2,3-Dihydroxypropane-1-sulfonate

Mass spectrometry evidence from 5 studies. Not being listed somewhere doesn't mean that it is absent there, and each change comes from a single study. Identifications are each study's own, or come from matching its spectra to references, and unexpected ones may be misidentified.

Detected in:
- cultured cells (Navicula perminuta)  1 study
- cultured cells (Nitzschia lecointei)  1 study
- marine plankton (microbial community)  1 study
- open ocean surface seawater (microbial community)  1 study
- seawater (microbial community)  1 study
- sea ice (microbial community)  1 study
- oceanic water column (microbial community)  1 study

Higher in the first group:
- 18:00 vs 06:00 sampling time — particulate microbial community from surface seawater (15 m) of the North Pacific Subtropical Gyre — 2.8x (n=21)

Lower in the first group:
- 02:00 vs 14:00 sampling time — particulate microbial community from surface seawater (15 m) of the North Pacific Subtropical Gyre — 1.6x (n=17)